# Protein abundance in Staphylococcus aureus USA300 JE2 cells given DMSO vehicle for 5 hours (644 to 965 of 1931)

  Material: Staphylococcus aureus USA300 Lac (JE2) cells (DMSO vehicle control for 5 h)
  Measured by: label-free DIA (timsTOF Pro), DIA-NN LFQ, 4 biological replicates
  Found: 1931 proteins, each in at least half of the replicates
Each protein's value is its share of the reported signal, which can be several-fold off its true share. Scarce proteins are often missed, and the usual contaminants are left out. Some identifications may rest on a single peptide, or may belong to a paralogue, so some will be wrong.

| Rank | Symbol | Description | Amount (ppm) |
| --- | --- | --- | --- |
| 644 | SAUSA300_0620 | ABC transporter ATP-binding protein | 280 |
| 645 | SAUSA300_0274 | Uncharacterized protein | 280 |
| 646 | SAUSA300_1215 | Uncharacterized protein | 280 |
| 647 | lyrA | Lysostaphin resistance protein A | 280 |
| 648 | SAUSA300_0748 | Nucleotide-binding protein SAUSA300_0748 | 280 |
| 649 | dacA | Diadenylate cyclase | 270 |
| 650 | araB | Ribulokinase | 270 |
| 651 | SAUSA300_1299 | TelA-like protein SAUSA300_1299 | 270 |
| 652 | rnc | Ribonuclease 3 | 270 |
| 653 | mvk | Mevalonate kinase | 270 |
| 654 | SAUSA300_1160 | Uncharacterized protein | 270 |
| 655 | scrB | Sucrose-6-phosphate hydrolase | 270 |
| 656 | uppS | Isoprenyl transferase | 270 |
| 657 | SAUSA300_1277 | Permease | 270 |
| 658 | betA | Oxygen-dependent choline dehydrogenase | 270 |
| 659 | SAUSA300_0089 | tRNA-dihydrouridine synthase | 270 |
| 660 | SAUSA300_2112 | YbbR-like domain-containing protein | 270 |
| 661 | dnaI | Primosomal protein DnaI | 270 |
| 662 | hutI | Imidazolonepropionase | 270 |
| 663 | coaBC | Coenzyme A biosynthesis bifunctional protein CoaBC | 270 |
| 664 | SAUSA300_1532 | Iron transporter | 270 |
| 665 | SAUSA300_0856 | Kinase | 270 |
| 666 | SAUSA300_0769 | Putative lipoprotein | 260 |
| 667 | SAUSA300_1449 | MutT/nudix family protein | 260 |
| 668 | SAUSA300_1536 | Threonylcarbamoyladenosine tRNA methylthiotransferase MtaB | 260 |
| 669 | secY | Protein translocase subunit SecY | 260 |
| 670 | pth | Peptidyl-tRNA hydrolase | 260 |
| 671 | SAUSA300_1971 | Endoribonuclease MazF | 260 |
| 672 | ung | Uracil-DNA glycosylase | 260 |
| 673 | SAUSA300_2083 | Acetyltransferase, GNAT family | 260 |
| 674 | SAUSA300_1792 | YhaN AAA domain-containing protein | 260 |
| 675 | SAUSA300_1474 | Alkaline shock protein 23 | 260 |
| 676 | SAUSA300_1908 | Uncharacterized protein | 260 |
| 677 | SAUSA300_1463 | Bacilliredoxin SAUSA300_1463 | 260 |
| 678 | SAUSA300_0905 | Putative adenylate cyclase | 260 |
| 679 | panD | Aspartate 1-decarboxylase | 260 |
| 680 | ampA | Cytosol aminopeptidase | 260 |
| 681 | SAUSA300_1665 | Uncharacterized protein | 260 |
| 682 | SAUSA300_0556 | SIS domain protein | 260 |
| 683 | SAUSA300_0549 | Glycosyl transferase, group 1 family protein | 260 |
| 684 | SAUSA300_0632 | Uncharacterized protein | 260 |
| 685 | SAUSA300_1302 | Uncharacterized protein SAUSA300_1302 | 260 |
| 686 | coaD | Phosphopantetheine adenylyltransferase | 250 |
| 687 | SAUSA300_0419 | Uncharacterized lipoprotein SAUSA300_0419 | 250 |
| 688 | SAUSA300_0638 | Phosphoenolpyruvate--glycerone phosphotransferase | 250 |
| 689 | SAUSA300_2296 | Esterase-like protein | 250 |
| 690 | psuG | Pseudouridine-5'-phosphate glycosidase | 250 |
| 691 | hsdR | Type I restriction enzyme endonuclease subunit | 250 |
| 692 | SAUSA300_0814 | Abi family protein | 250 |
| 693 | dnaX | DNA polymerase III subunit gamma/tau | 250 |
| 694 | SAUSA300_0352 | ABC transporter, ATP-binding protein | 250 |
| 695 | cmk | (d)CMP kinase | 250 |
| 696 | lipM | Octanoyltransferase LipM | 250 |
| 697 | murE | UDP-N-acetylmuramoyl-L-alanyl-D-glutamate--L-lysine ligase | 250 |
| 698 | azo1 | FMN-dependent NADPH-azoreductase | 250 |
| 699 | SAUSA300_0980 | Putative membrane protein | 250 |
| 700 | rimM | Ribosome maturation factor RimM | 250 |
| 701 | SAUSA300_1899 | Isochorismatase-like domain-containing protein | 250 |
| 702 | priA | Primosomal protein N' | 250 |
| 703 | rex | Redox-sensing transcriptional repressor Rex | 240 |
| 704 | nirB | Nitrite reductase | 240 |
| 705 | SAUSA300_0621 | Iron-dependent repressor | 240 |
| 706 | truB | tRNA pseudouridine synthase B | 240 |
| 707 | treC | Alpha,alpha-phosphotrehalase | 240 |
| 708 | SAUSA300_1155 | Zinc metalloprotease | 240 |
| 709 | engB | Probable GTP-binding protein EngB | 240 |
| 710 | SAUSA300_2288 | ABC transporter, ATP-binding protein | 240 |
| 711 | SAUSA300_0843 | Core domain-containing protein | 240 |
| 712 | tetR | Biofilm operon icaADBC HTH-type negative transcriptional regulator IcaR | 240 |
| 713 | accB | Biotin carboxyl carrier protein of acetyl-CoA carboxylase | 240 |
| 714 | SAUSA300_0628 | Teichoic acid biosynthesis protein D | 240 |
| 715 | SAUSA300_1884 | CamS sex pheromone cAM373 | 240 |
| 716 | SAUSA300_2267 | Hydrolase, haloacid dehalogenase-like family | 240 |
| 717 | pxpA | 5-oxoprolinase subunit A | 240 |
| 718 | dnaJ | Chaperone protein DnaJ | 240 |
| 719 | opuD | Glycine betaine transporter opuD | 240 |
| 720 | rlmN | Probable dual-specificity RNA methyltransferase RlmN | 240 |
| 721 | SAUSA300_1036 | RNA methyltransferase, TrmH family | 240 |
| 722 | glpF | Glycerol uptake facilitator | 240 |
| 723 | SAUSA300_1020 | Glycerophosphoryl diester phosphodiesterase family protein | 230 |
| 724 | SAUSA300_0474 | Putative endoribonuclease L-PSP | 230 |
| 725 | atpB | ATP synthase subunit a | 230 |
| 726 | SAUSA300_0689 | Glycosyl transferase, group 2 family protein | 230 |
| 727 | SAUSA300_0859 | NADH-dependent flavin oxidoreductase | 230 |
| 728 | SAUSA300_1720 | Mannosyl-glycoprotein endo-beta-N-acetylglucosamidase-like domain-containing protein | 230 |
| 729 | miaB | tRNA-2-methylthio-N(6)-dimethylallyladenosine synthase | 230 |
| 730 | trkA | Potassium uptake protein | 230 |
| 731 | rsmA | Ribosomal RNA small subunit methyltransferase A | 230 |
| 732 | SAUSA300_1786 | ABC transporter, ATP-binding protein EcsA | 230 |
| 733 | bglA | 6-phospho-beta-glucosidase | 230 |
| 734 | ybeY | Endoribonuclease YbeY | 230 |
| 735 | metB | Cystathionine gamma-synthase | 230 |
| 736 | purL | Phosphoribosylformylglycinamidine synthase subunit PurL | 230 |
| 737 | tarI | Ribitol-5-phosphate cytidylyltransferase | 230 |
| 738 | SAUSA300_0712 | Amino acid/peptide transporter (Peptide:H+ symporter) | 230 |
| 739 | SAUSA300_2387 | NAD dependent epimerase/dehydratase family protein | 220 |
| 740 | ssaA | Secretory antigen SsaA | 220 |
| 741 | tcaR | Transcriptional regulator TcaR | 220 |
| 742 | SAUSA300_1333 | Dynamin N-terminal domain-containing protein | 220 |
| 743 | sle1 | N-acetylmuramoyl-L-alanine amidase sle1 | 220 |
| 744 | SAUSA300_0209 | Maltodextrin-binding protein | 220 |
| 745 | polC | DNA polymerase III PolC-type | 220 |
| 746 | SAUSA300_0553 | DUF1806 family protein | 220 |
| 747 | purD | Phosphoribosylamine--glycine ligase | 220 |
| 748 | lexA | LexA repressor | 220 |
| 749 | SAUSA300_1042 | DNA polymerase beta | 220 |
| 750 | purF | Amidophosphoribosyltransferase | 220 |
| 751 | SAUSA300_1007 | Inositol monophosphatase family protein | 220 |
| 752 | mnmA | tRNA-specific 2-thiouridylase MnmA | 220 |
| 753 | SAUSA300_2343 | Nitrate reductase (quinone) | 220 |
| 754 | SAUSA300_2313 | L-lactate permease | 220 |
| 755 | SAUSA300_0696 | 6-carboxy-5,6,7,8-tetrahydropterin synthase | 220 |
| 756 | divIB | Cell division protein DivIB | 220 |
| 757 | sarZ | HTH-type transcriptional regulator SarZ | 220 |
| 758 | opuCa | Glycine betaine/carnitine/choline ABC transporter ATP-binding protein | 220 |
| 759 | coaE | Dephospho-CoA kinase | 220 |
| 760 | SAUSA300_0212 | Oxidoreductase, Gfo/Idh/MocA family | 220 |
| 761 | cysE | Serine acetyltransferase | 220 |
| 762 | SAUSA300_2563 | Putative transcriptional regulator | 220 |
| 763 | SAUSA300_0208 | Putative maltose ABC transporter, ATP-binding protein | 220 |
| 764 | ftsY | Signal recognition particle receptor FtsY | 210 |
| 765 | SAUSA300_2101 | SAP domain protein | 210 |
| 766 | SAUSA300_1181 | TIGR00282 family metallophosphoesterase | 210 |
| 767 | SAUSA300_1248 | Uncharacterized protein SAUSA300_1248 | 210 |
| 768 | SAUSA300_1003 | Uncharacterized protein | 210 |
| 769 | mnhD1 | Na(+)/H(+) antiporter subunit D1 | 210 |
| 770 | SAUSA300_1359 | Polyprenyl synthetase | 210 |
| 771 | rsgA | Small ribosomal subunit biogenesis GTPase RsgA | 210 |
| 772 | ftsK | DNA translocase FtsK | 210 |
| 773 | SAUSA300_1082 | Pyridoxal phosphate homeostasis protein | 210 |
| 774 | ribF | Riboflavin biosynthesis protein | 210 |
| 775 | SAUSA300_1569 | Peptidase, U32 family | 210 |
| 776 | aldA2 | Aldehyde dehydrogenase | 210 |
| 777 | SAUSA300_1247 | Thioesterase domain-containing protein | 210 |
| 778 | panE | 2-dehydropantoate 2-reductase | 210 |
| 779 | gatD | Lipid II isoglutaminyl synthase (glutamine-hydrolyzing) subunit GatD | 210 |
| 780 | hrtB | Putative hemin transport system permease protein HrtB | 210 |
| 781 | SAUSA300_2314 | CDP-glycerol glycerophosphotransferase family protein | 210 |
| 782 | SAUSA300_1136 | Ribosome biogenesis GTPase A | 210 |
| 783 | SAUSA300_1373 | Ferredoxin | 210 |
| 784 | SAUSA300_1100 | PhnB-like domain-containing protein | 210 |
| 785 | pcrA | ATP-dependent DNA helicase | 210 |
| 786 | nagB | Glucosamine-6-phosphate deaminase | 210 |
| 787 | hemG | Coproporphyrinogen III oxidase | 210 |
| 788 | SAUSA300_1898 | Rhamnogalacturonase A/B/Epimerase-like pectate lyase domain-containing protein | 200 |
| 789 | recN | DNA repair protein RecN | 200 |
| 790 | scdA | Iron-sulfur cluster repair protein ScdA | 200 |
| 791 | SAUSA300_1986 | Nitroreductase family protein | 200 |
| 792 | xpt | Xanthine phosphoribosyltransferase | 200 |
| 793 | SAUSA300_0939 | Glycosyl transferase, group 1 family protein | 200 |
| 794 | SAUSA300_0658 | Transcriptional regulator, LysR family | 200 |
| 795 | SAUSA300_1895 | Nitric oxide synthase oxygenase | 200 |
| 796 | SAUSA300_0931 | DUF2187 domain-containing protein | 200 |
| 797 | tsaD | tRNA N6-adenosine threonylcarbamoyltransferase | 200 |
| 798 | SAUSA300_1534 | Uncharacterized protein | 200 |
| 799 | SAUSA300_1590 | GTP pyrophosphokinase | 200 |
| 800 | nadK | NAD kinase | 200 |
| 801 | SAUSA300_0552 | Bacillithiol biosynthesis deacetylase BshB2 | 200 |
| 802 | pbpA | Penicillin-binding protein 1 | 200 |
| 803 | SAUSA300_2093 | DUF393 domain-containing protein | 200 |
| 804 | SAUSA300_1969 | Phi77 ORF011-like protein, phage transcriptional repressor | 190 |
| 805 | SAUSA300_0677 | Putative deoxyribodipyrimidine photolyase | 190 |
| 806 | proC | Pyrroline-5-carboxylate reductase | 190 |
| 807 | SAUSA300_1911 | ABC transporter, ATP-binding protein | 190 |
| 808 | queA | S-adenosylmethionine:tRNA ribosyltransferase-isomerase | 190 |
| 809 | ruvB | Holliday junction branch migration complex subunit RuvB | 190 |
| 810 | sepF | Cell division protein SepF | 190 |
| 811 | tmk | Thymidylate kinase | 190 |
| 812 | topA | DNA topoisomerase 1 | 190 |
| 813 | SAUSA300_0430 | Hydrolase_4 domain-containing protein | 190 |
| 814 | SAUSA300_0604 | Hydrolase, alpha/beta hydrolase fold family | 190 |
| 815 | lacA | Galactose-6-phosphate isomerase subunit LacA | 190 |
| 816 | aroB | 3-dehydroquinate synthase | 190 |
| 817 | ruvA | Holliday junction branch migration complex subunit RuvA | 190 |
| 818 | SAUSA300_1470 | Geranyltranstransferase | 190 |
| 819 | rlmH | Ribosomal RNA large subunit methyltransferase H | 190 |
| 820 | pgsA | CDP-diacylglycerol--glycerol-3-phosphate 3-phosphatidyltransferase | 190 |
| 821 | srtA | Sortase | 190 |
| 822 | coaW | Type II pantothenate kinase | 180 |
| 823 | SAUSA300_0042 | Schlafen AlbA-2 domain-containing protein | 180 |
| 824 | cinA | Putative competence-damage inducible protein | 180 |
| 825 | SAUSA300_1520 | tRNA (Adenine-N(1))-methyltransferase | 180 |
| 826 | aroC | Chorismate synthase | 180 |
| 827 | SAUSA300_0793 | DUF1963 domain-containing protein | 180 |
| 828 | SAUSA300_0600 | Hydrolase, haloacid dehalogenase-like family | 180 |
| 829 | yidC | Membrane protein insertase YidC | 180 |
| 830 | SAUSA300_0907 | GTP pyrophosphokinase | 180 |
| 831 | SAUSA300_0375 | Putative phosphoglycerate mutase family protein | 180 |
| 832 | SAUSA300_0590 | FMN-dependent NADPH-azoreductase | 180 |
| 833 | queC | 7-cyano-7-deazaguanine synthase | 180 |
| 834 | SAUSA300_0384 | Uncharacterized protein | 180 |
| 835 | SAUSA300_2330 | DUF3139 domain-containing protein | 180 |
| 836 | SAUSA300_1584 | ATPase, AAA family | 180 |
| 837 | SAUSA300_1965 | Conserved hypothetical phage protein | 180 |
| 838 | SAUSA300_2505 | Acetyltransferase, GNAT family | 180 |
| 839 | SAUSA300_0749 | Gluconeogenesis factor | 180 |
| 840 | SAUSA300_0307 | 5'-nucleotidase, lipoprotein e(P4) family | 180 |
| 841 | SAUSA300_0591 | Acetyltransferase, GNAT family | 180 |
| 842 | dnaB | Replicative DNA helicase | 180 |
| 843 | SAUSA300_0643 | Acetyltransferase, GNAT family | 180 |
| 844 | pbp3 | Penicillin-binding protein 3 | 180 |
| 845 | fruA | Mannitol-specific phosphotransferase enzyme IIA component | 180 |
| 846 | SAUSA300_2643 | Putative chromosome partioning protein, ParB family | 180 |
| 847 | SAUSA300_1557 | Hydrolase, HAD-superfamily, subfamily IIIA | 180 |
| 848 | betB | Glycine betaine aldehyde dehydrogenase | 180 |
| 849 | SAUSA300_0702 | Urea amidolyase-related protein | 170 |
| 850 | SAUSA300_2213 | AcrB/AcrD/AcrF family protein | 170 |
| 851 | queH | Epoxyqueuosine reductase QueH | 170 |
| 852 | SAUSA300_1171 | Peptidase M16 C-terminal domain-containing protein | 170 |
| 853 | hemE | Uroporphyrinogen decarboxylase | 170 |
| 854 | epiF | Lantibiotic epidermin immunity protein F | 170 |
| 855 | mnmE | tRNA modification GTPase MnmE | 170 |
| 856 | purS | Phosphoribosylformylglycinamidine synthase subunit PurS | 170 |
| 857 | SAUSA300_0812 | Phage capsid protein | 170 |
| 858 | SAUSA300_0309 | Putative hemin import ATP-binding protein HrtA | 170 |
| 859 | acpS | Holo-[acyl-carrier-protein] synthase | 170 |
| 860 | SAUSA300_2163 | Uncharacterized hydrolase SAUSA300_2163 | 170 |
| 861 | SAUSA300_0674 | Oxidoreductase, aldo/keto reductase family | 170 |
| 862 | SAUSA300_0321 | BD-FAE-like domain-containing protein | 170 |
| 863 | sun | 16S rRNA (cytosine(967)-C(5))-methyltransferase | 170 |
| 864 | narH | Respiratory nitrate reductase, beta subunit | 170 |
| 865 | thiI | Probable tRNA sulfurtransferase | 170 |
| 866 | fni | Isopentenyl-diphosphate delta-isomerase | 170 |
| 867 | trmD | tRNA (guanine-N(1)-)-methyltransferase | 170 |
| 868 | SAUSA300_2234 | Inosine-uridine preferring nucleoside hydrolase | 170 |
| 869 | folB | 7,8-dihydroneopterin aldolase | 170 |
| 870 | folC | Folylpolyglutamate synthase | 170 |
| 871 | SAUSA300_0177 | Acyl-CoA dehydrogenase | 170 |
| 872 | SAUSA300_1805 | Putative tRNA (cytidine(34)-2'-O)-methyltransferase | 170 |
| 873 | tagX | Teichoic acid biosynthesis protein X | 170 |
| 874 | fapR | Transcription factor FapR | 170 |
| 875 | mcsB | Protein-arginine kinase | 170 |
| 876 | aroE | Shikimate dehydrogenase (NADP(+)) | 170 |
| 877 | egtUBC | Probable ergothioneine transporter EgtUBC | 170 |
| 878 | mobA | Probable molybdenum cofactor guanylyltransferase | 170 |
| 879 | lytR | Transcriptional regulatory protein LytR | 170 |
| 880 | SAUSA300_0512 | PIN domain protein | 170 |
| 881 | SAUSA300_0598 | Putative iron compound ABC transporter, iron compound-binding protein | 160 |
| 882 | SAUSA300_1194 | Hydrolase, alpha/beta hydrolase fold family | 160 |
| 883 | SAUSA300_2100 | Lytic regulatory protein | 160 |
| 884 | nreC | Oxygen regulatory protein NreC | 160 |
| 885 | tenA | Aminopyrimidine aminohydrolase | 160 |
| 886 | SAUSA300_0997 | UPF0223 protein SAUSA300_0997 | 160 |
| 887 | gatC | Aspartyl/glutamyl-tRNA(Asn/Gln) amidotransferase subunit C | 160 |
| 888 | SAUSA300_2422 | Uncharacterized oxidoreductase SAUSA300_2422 | 160 |
| 889 | SAUSA300_1693 | Metallo-beta-lactamase domain-containing protein | 160 |
| 890 | SAUSA300_0508 | Excinuclease ABC subunit B | 160 |
| 891 | acyP | Acylphosphatase | 160 |
| 892 | thiM | Hydroxyethylthiazole kinase | 160 |
| 893 | nirD | Nitrite reductase | 160 |
| 894 | SAUSA300_2357 | ABC transporter, ATP-binding protein | 160 |
| 895 | mutS | DNA mismatch repair protein MutS | 160 |
| 896 | SAUSA300_1332 | Putative 5'-3' exonuclease | 160 |
| 897 | SAUSA300_0440 | MutT/nudix family protein | 160 |
| 898 | oppF | Oligopeptide ABC transporter, ATP-binding protein | 160 |
| 899 | SAUSA300_0882 | YbhB/YbcL family Raf kinase inhibitor-like protein | 160 |
| 900 | SAUSA300_0014 | Cyclic-di-AMP phosphodiesterase | 160 |
| 901 | SAUSA300_0906 | UPF0738 protein SAUSA300_0906 | 160 |
| 902 | isdI | Heme oxygenase (staphylobilin-producing) 2 | 160 |
| 903 | copZ | Copper chaperone CopZ | 160 |
| 904 | radA | DNA repair protein RadA | 160 |
| 905 | SAUSA300_0824 | CNNM transmembrane domain-containing protein | 160 |
| 906 | SAUSA300_1519 | GTP cyclohydrolase 1 type 2 homolog | 160 |
| 907 | rbsK | Ribokinase | 160 |
| 908 | phoP | Alkaline phosphatase synthesis transcriptional regulatory protein PhoP | 150 |
| 909 | bshC | Putative cysteine ligase BshC | 150 |
| 910 | SAUSA300_1642 | D-serine/D-alanine/glycine transporter | 150 |
| 911 | SAUSA300_1701 | NAD(P)/FAD-dependent oxidoreductase | 150 |
| 912 | SAUSA300_2252 | DUF4870 domain-containing protein | 150 |
| 913 | SAUSA300_0592 | Uncharacterized protein | 150 |
| 914 | SAUSA300_2399 | ABC transporter, ATP-binding protein | 150 |
| 915 | adhE | Aldehyde-alcohol dehydrogenase | 150 |
| 916 | mtlF | PTS system mannitol-specific EIICB component | 150 |
| 917 | SAUSA300_1892 | UPF0316 protein SAUSA300_1892 | 150 |
| 918 | SAUSA300_1780 | Serine hydrolase family protein | 150 |
| 919 | thrC | Threonine synthase | 150 |
| 920 | cvfC | Conserved virulence factor C | 150 |
| 921 | SAUSA300_1695 | Aminoglycoside phosphotransferase domain-containing protein | 150 |
| 922 | SAUSA300_1329 | Amino acid permease | 150 |
| 923 | SAUSA300_2525 | Fructosamine kinase family protein | 150 |
| 924 | aroA | 3-phosphoshikimate 1-carboxyvinyltransferase | 150 |
| 925 | mazF | Endoribonuclease MazF | 150 |
| 926 | SAUSA300_1888 | His repressor | 150 |
| 927 | SAUSA300_0913 | Putative membrane protein | 150 |
| 928 | nnrD | ADP-dependent (S)-NAD(P)H-hydrate dehydratase | 150 |
| 929 | ansA | L-asparaginase | 150 |
| 930 | trmB | tRNA (guanine-N(7)-)-methyltransferase | 150 |
| 931 | SAUSA300_2475 | Acyl-CoA thioesterase | 150 |
| 932 | saeR | Response regulator SaeR | 150 |
| 933 | SAUSA300_0986 | Cytochrome D ubiquinol oxidase, subunit I | 150 |
| 934 | thiE | Thiamine-phosphate synthase | 150 |
| 935 | spxA | Global transcriptional regulator Spx | 150 |
| 936 | saeS | Histidine protein kinase SaeS | 150 |
| 937 | SAUSA300_1574 | UPF0297 protein SAUSA300_1574 | 150 |
| 938 | SAUSA300_0541 | Deoxynucleoside kinase family protein | 150 |
| 939 | SAUSA300_0923 | Serine protease HtrA-like | 150 |
| 940 | SAUSA300_0471 | Veg protein | 150 |
| 941 | SAUSA300_0362 | Mechanosensitive ion channel family protein | 150 |
| 942 | SAUSA300_0079 | Putative lipoprotein | 150 |
| 943 | SAUSA300_1183 | Pyruvate ferredoxin oxidoreductase, beta subunit | 150 |
| 944 | potA | Spermidine/putrescine import ATP-binding protein PotA | 140 |
| 945 | SAUSA300_1716 | FAD-dependent urate hydroxylase HpyO/Asp monooxygenase CreE-like FAD/NAD(P)-binding domain-containing protein | 140 |
| 946 | SAUSA300_0711 | Putative lipid kinase SAUSA300_0711 | 140 |
| 947 | malR | Maltose operon transcriptional repressor | 140 |
| 948 | prmA | Ribosomal protein L11 methyltransferase | 140 |
| 949 | SAUSA300_2496 | D-lactate dehydrogenase | 140 |
| 950 | SAUSA300_0462 | Uncharacterized protein | 140 |
| 951 | SAUSA300_0858 | S1 motif domain-containing protein | 140 |
| 952 | purE | N5-carboxyaminoimidazole ribonucleotide mutase | 140 |
| 953 | SAUSA300_0377 | Putative lipoprotein | 140 |
| 954 | SAUSA300_1668 | OsmC/Ohr family protein | 140 |
| 955 | SAUSA300_0237 | Inosine-uridine preferring nucleoside hydrolase | 140 |
| 956 | hrtA | Putative hemin import ATP-binding protein HrtA | 140 |
| 957 | SAUSA300_1112 | Protein phosphatase 2C domain protein | 140 |
| 958 | rpe | Ribulose-phosphate 3-epimerase | 140 |
| 959 | SAUSA300_2295 | Uncharacterized protein | 140 |
| 960 | SAUSA300_0925 | 5' nucleotidase family protein | 140 |
| 961 | truA | tRNA pseudouridine synthase A | 140 |
| 962 | fmtC | Phosphatidylglycerol lysyltransferase | 140 |
| 963 | SAUSA300_0911 | Transporter, monovalent cation:proton antiporter-2 (CPA2) family protein | 140 |
| 964 | SAUSA300_1478 | Putative lipoprotein | 140 |
| 965 | lysA | Diaminopimelate decarboxylase | 140 |